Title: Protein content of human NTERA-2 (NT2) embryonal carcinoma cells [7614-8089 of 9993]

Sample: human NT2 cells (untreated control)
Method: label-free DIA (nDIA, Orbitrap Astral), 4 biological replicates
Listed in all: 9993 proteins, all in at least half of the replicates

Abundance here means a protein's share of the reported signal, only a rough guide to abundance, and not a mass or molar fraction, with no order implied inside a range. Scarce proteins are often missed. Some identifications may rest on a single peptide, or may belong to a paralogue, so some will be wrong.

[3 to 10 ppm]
gene,protein id
ABCA2,Q9BZC7
ABITRAM,Q9NX38
ABRAXAS1,Q6UWZ7
ACOT11,Q8WXI4
ACSS1,Q9NUB1
ACYP2,P14621
ADAMTS1,Q9UHI8
ADAP1,O75689
ADCK5,Q3MIX3
AMD1,P17707
AMN1,Q8IY45
ANOS1,P23352
ANTXR2,P58335
AOX1,Q06278
APH1B,Q8WW43
ARFRP1,Q13795
ARHGAP22,Q7Z5H3
ARHGAP39,Q9C0H5
ARHGAP42,A6NI28
ARHGEF39,Q8N4T4
ARSK,Q6UWY0
ASB1,Q9Y576
ATP11B,Q9Y2G3
ATP13A3,Q9H7F0
ATP9B,O43861
AXIN2,Q9Y2T1
BAD,Q92934
BANP,Q8N9N5
BCL2L11,O43521
BCL2L2,Q92843
BCL7A,Q4VC05
BLOC1S3,Q6QNY0
BLOC1S5,Q8TDH9
BMP2K,Q9NSY1
BMP7,P18075
BMPR1A,P36894
BORCS7,Q96B45
BTBD1,Q9H0C5
BTBD10,Q9BSF8
BTBD9,Q96Q07
C15orf39,Q6ZRI6
C16orf87,Q6PH81
C18orf32,Q8TCD1
C19orf12,Q9NSK7
C2CD2,Q9Y426
C2orf69,Q8N8R5
C9orf40,Q8IXQ3
CADPS2,Q86UW7
CALCOCO1,Q9P1Z2
CARD10,Q9BWT7
CASP8AP2,Q9UKL3
CCDC14,Q49A88
CCDC186,Q7Z3E2
CCDC82,Q8N4S0
CCDC85B,Q15834
CCP110,O43303
CDC25B,P30305
CDK10,Q15131
CDKN1B,P46527
CENPO,Q9BU64
CENPP,Q6IPU0
CENPT,Q96BT3
CEP152,O94986
CEP170B,Q9Y4F5
CEP83,Q9Y592
CERK,Q8TCT0
CFLAR,O15519
CGAS,Q8N884
CHFR,Q96EP1
CHKB,Q9Y259
CHST10,O43529
CHST11,Q9NPF2
CLOCK,O15516
CLSTN1,O94985
CLUAP1,Q96AJ1
CMTR2,Q8IYT2
CNST,Q6PJW8
CNTRL,Q7Z7A1
CORO2B,Q9UQ03
COX18,Q8N8Q8
CPAMD8,Q8IZJ3
CPQ,Q9Y646
CREB3L1,Q96BA8
CRLF1,O75462
CRTC3,Q6UUV7
CRY2,Q49AN0
CYB561,P49447
CYP2U1,Q7Z449
CYREN,Q9BWK5
DAB1,O75553
DCAF5,Q96JK2
DCAF6,Q58WW2
DENND5A,Q6IQ26
DEPDC1B,Q8WUY9
DGKE,P52429
DHRS13,Q6UX07
DHRS3,O75911
DIPK1B,Q5VUD6
DNAJB9,Q9UBS3
DOK1,Q99704
DOP1A,Q5JWR5
DPH3,Q96FX2
DSC2,Q02487
DTWD1,Q8N5C7
DYNC2I1,Q8WVS4
DYNC2LI1,Q8TCX1
E4F1,Q66K89
EDARADD,Q8WWZ3
EEPD1,Q7L9B9
EFCAB2,Q5VUJ9
EFNB2,P52799
EFS,O43281
EGFL7,Q9UHF1
EHBP1L1,Q8N3D4
EIF5A2,Q9GZV4
EMILIN3,Q9NT22
ENPP5,Q9UJA9
ENTR1,Q96C92
ERCC8,Q13216
ESCO2,Q56NI9
EXO1,Q9UQ84
FAM161A,Q3B820
FAM53C,Q9NYF3
FAN1,Q9Y2M0
FANCA,O15360
FASTKD3,Q14CZ7
FBN1,P35555
FBN2,P35556
FBXL20,Q96IG2
FBXO11,Q86XK2
FBXO38,Q6PIJ6
FCHSD1,Q86WN1
FERRY3,Q9NQ89
FGD6,Q6ZV73
FGFR2,P21802
FGFR3,P22607
FIGN,Q5HY92
FILIP1,Q7Z7B0
FOXP4,Q8IVH2
FST,P19883
FYCO1,Q9BQS8
FZD1,Q9UP38
GAB1,Q13480
GABRA5,P31644
GALNT6,Q8NCL4
GARRE1,O15063
GCNT1,Q02742
GNAZ,P19086
GORAB,Q5T7V8
GPAT3,Q53EU6
GPATCH3,Q96I76
GPBP1,Q86WP2
GPBP1L1,Q9HC44
GPN2,Q9H9Y4
GPRC5B,Q9NZH0
GREB1,Q4ZG55
GRK3,P35626
GRK5,P34947
GRTP1,Q5TC63
HASPIN,Q8TF76
HDAC9,Q9UKV0
HDX,Q7Z353
HERPUD1,Q15011
HSD11B2,P80365
HVCN1,Q96D96
HYLS1,Q96M11
ID3,Q02535
ID4,P47928
IDO1,P14902
IFT20,Q8IY31
IFT57,Q9NWB7
INPP5K,Q9BT40
INSRR,P14616
IP6K2,Q9UHH9
ITFG1,Q8TB96
ITGA9,Q13797
ITGB1BP1,O14713
JAK1,P23458
JTB,O76095
KAT2B,Q92831
KBTBD6,Q86V97
KCNN3,Q9UGI6
KDELR3,O43731
KDM4C,Q9H3R0
KDR,P35968
KIAA0586,Q9BVV6
KLHDC2,Q9Y2U9
KLHDC7A,Q5VTJ3
KLHL13,Q9P2N7
KLHL15,Q96M94
KLHL21,Q9UJP4
KLHL5,Q96PQ7
KRT9,P35527
LARP1B,Q659C4
LHX9,Q9NQ69
LIAS,O43766
LINGO1,Q96FE5
LINGO2,Q7L985
LMF1,Q96S06
LOC402624,B7ZLF3
LOXL1,Q08397
LPIN2,Q92539
LRRK2,Q5S007
LSM11,P83369
LYRM2,Q9NU23
MAGI3,Q5TCQ9
MAML1,Q92585
MAN1C1,Q9NR34
MAP3K3,Q99759
MAP3K5,Q99683
MATK,P42679
MATN3,O15232
MCRIP2,Q9BUT9
MEA1,Q16626
MED7,O43513
METTL18,O95568
METTL6,Q8TCB7
MFSD5,Q6N075
MICOS10,Q5TGZ0
MID1IP1,Q9NPA3
MIDEAS,Q6PJG2
MIER2,Q8N344
MIER3,Q7Z3K6
MLH3,Q9UHC1
MMAA,Q8IVH4
MMP2,P08253
MOB3B,Q86TA1
MOCS1,Q9NZB8
MON1A,Q86VX9
MPLKIP,Q8TAP9
MPV17,P39210
MRM2,Q9UI43
MTBP,Q96DY7
MTERF1,Q99551
MTMR8,Q96EF0
MTRES1,Q9P0P8
MUS81,Q96NY9
MYH11,P35749
NABP2,Q9BQ15
NACA4P,Q9BZK3
NCOA3,Q9Y6Q9
NCOA4,Q13772
NCOA7,Q8NI08
NDUFC1,O43677
NECTIN3,Q9NQS3
NEK4,P51957
NEU2,Q9Y3R4
NFASC,O94856
NFAT5,O94916
NFE2L1,Q14494
NFKBIE,O00221
NFKBIL1,Q9UBC1
NFYA,P23511
NHS,Q6T4R5
NMI,Q13287
NNMT,P40261
NPRL3,Q12980
NPTX2,P47972
NR6A1,Q15406
NTAQ1,Q96HA8
NTHL1,P78549
NUDT7,P0C024
NUS1,Q96E22
NXT1,Q9UKK6
OLFM2,O95897
OPTN,Q96CV9
OTUD5,Q96G74
PACRGL,Q8N7B6
PAM,P19021
PAQR3,Q6TCH7
PCBD2,Q9H0N5
PCDH19,Q8TAB3
PCGF3,Q3KNV8
PCNX3,Q9H6A9
PDSS2,Q86YH6
PDZRN3,Q9UPQ7
PEDS1,A5PLL7
PEG3,Q9GZU2
PEX7,O00628
PGAP2,Q9UHJ9
PHAF1,Q9BSU1
PIF1,Q9H611
PIK3CB,P42338
PIM2,Q9P1W9
PIP4P2,Q8N4L2
PIP5K1C,O60331
PIPSL,A2A3N6
PLAT,P00750
PLCB1,Q9NQ66
PLEKHB2,Q96CS7
PLEKHG5,O94827
PLEKHG6,Q3KR16
PLPP1,O14494
PLPP6,Q8IY26
PMAIP1,Q13794
PNKD,Q8N490
PNMA8A,Q86V59
PNMT,P11086
POC1A,Q8NBT0
POC5,Q8NA72
POLI,Q9UNA4
POU3F1,Q03052
PPFIA4,O75335
PPM1D,O15297
PPP1R16B,Q96T49
PPP1R35,Q8TAP8
PPP1R3F,Q6ZSY5
PRKX,P51817
PRRX2,Q99811
PRTG,Q2VWP7
PRXL2C,Q7RTV5
PUSL1,Q8N0Z8
PWWP3A,Q2TAK8
RAB11A,P62491
RAB20,Q9NX57
RAB24,Q969Q5
RAB3A,P20336
RAB42,Q8N4Z0
RAD9A,Q99638
RALGAPA2,Q2PPJ7
RAMACL,A0A3B3IU46
RBCK1,Q9BYM8
RBFA,Q8N0V3
RCBTB2,O95199
REEP3,Q6NUK4
RELB,Q01201
REST,Q13127
RET,P07949
RFLNA,Q6ZTI6
RFX7,Q2KHR2
RHBDF1,Q96CC6
RHOB,P62745
RIC1,Q4ADV7
RING1,Q06587
RIPK4,P57078
RNF113B,Q8IZP6
RNF141,Q8WVD5
RNF146,Q9NTX7
RNF167,Q9H6Y7
RNF216,Q9NWF9
RPGRIP1L,Q68CZ1
RTN1,Q16799
RTN4RL2,Q86UN3
RUNDC1,Q96C34
RWDD3,Q9Y3V2
RXYLT1,Q9Y2B1
RYK,P34925
S100PBP,Q96BU1
SALL1,Q9NSC2
SAP30L,Q9HAJ7
SARAF,Q96BY9
SASH1,O94885
SCAI,Q8N9R8
SCAPER,Q9BY12
SCLT1,Q96NL6
SCNM1,Q9BWG6
SDHC,Q99643
SDK2,Q58EX2
SEC11C,Q9BY50
SENP2,Q9HC62
SEPTIN5,Q99719
SETD1B,Q9UPS6
SFR1,Q86XK3
SFXN5,Q8TD22
SHISA2,Q6UWI4
SIK2,Q9H0K1
SIRPA,P78324
SIX4,Q9UIU6
SLC1A3,P43003
SLC25A21,Q9BQT8
SLC25A25,Q6KCM7
SLC25A33,Q9BSK2
SLC25A38,Q96DW6
SLC27A6,Q9Y2P4
SLC2A6,Q9UGQ3
SLC35B1,P78383
SLC35B4,Q969S0
SLC7A8,Q9UHI5
SLC9A8,Q9Y2E8
SLF2,Q8IX21
SLX4,Q8IY92
SLX4IP,Q5VYV7
SMTN,P53814
SNAI1,O95863
SNCAIP,Q9Y6H5
SNX14,Q9Y5W7
SOX15,O60248
SPATA2,Q9UM82
SPIRE1,Q08AE8
SPON1,Q9HCB6
SPRTN,Q9H040
SRGAP1,Q7Z6B7
ST3GAL4,Q11206
ST6GALNAC3,Q8NDV1
ST8SIA3,O43173
STBD1,O95210
STEAP1,Q9UHE8
STK11,Q15831
SUCO,Q9UBS9
SULF2,Q8IWU5
SVBP,Q8N300
SYN2,Q92777
SYP,P08247
SYT11,Q9BT88
TAF1,P21675
TAF1D,Q9H5J8
TBC1D14,Q9P2M4
TBC1D16,Q8TBP0
TBC1D31,Q96DN5
TCHH,Q07283
TCTN2,Q96GX1
TDP1,Q9NUW8
TDRD7,Q8NHU6
TEAD3,Q99594
TENT2,Q6PIY7
TFDP3,Q5H9I0
TGIF2,Q9GZN2
TMC6,Q7Z403
TMCC3,Q9ULS5
TMEM143,Q96AN5
TMEM147,Q9BVK8
TMEM160,Q9NX00
TMEM179B,Q7Z7N9
TMEM185B,Q9H7F4
TMEM39A,Q9NV64
TMEM92,Q6UXU6
TMEM94,Q12767
TMUB2,Q71RG4
TNKS,O95271
TNRC6A,Q8NDV7
TOPORS,Q9NS56
TPST1,O60507
TRAF3IP1,Q8TDR0
TRAF7,Q6Q0C0
TRAM2,Q15035
TRDMT1,O14717
TRERF1,Q96PN7
TRIM36,Q9NQ86
TSC22D3,Q99576
TSKU,Q8WUA8
TSTD2,Q5T7W7
TTC12,Q9H892
TTC39B,Q5VTQ0
TTC7B,Q86TV6
TTN,Q8WZ42
TXNDC16,Q9P2K2
UGT3A2,Q3SY77
UNC93B1,Q9H1C4
UQCC3,Q6UW78
USP20,Q9Y2K6
USP54,Q70EL1
VAMP4,O75379
WASF3,Q9UPY6
WDR20,Q8TBZ3
WDSUB1,Q8N9V3
XYLT2,Q9H1B5
YJU2B,P13994
ZBTB48,P10074
ZDHHC7,Q9NXF8
ZFP82,Q8N141
ZHX3,Q9H4I2
ZNF124,Q15973
ZNF358,Q9NW07
ZNF385A,Q96PM9
ZNF407,Q9C0G0
ZNF507,Q8TCN5
ZNF646,O15015
ZNF655,Q8N720
ZNF729,A6NN14
ZNF771,Q7L3S4
ZNF791,Q3KP31
ZNF829,Q3KNS6
ZNF93,P35789
ZNF98,A6NK75
ZSCAN21,Q9Y5A6
ZSCAN26,Q16670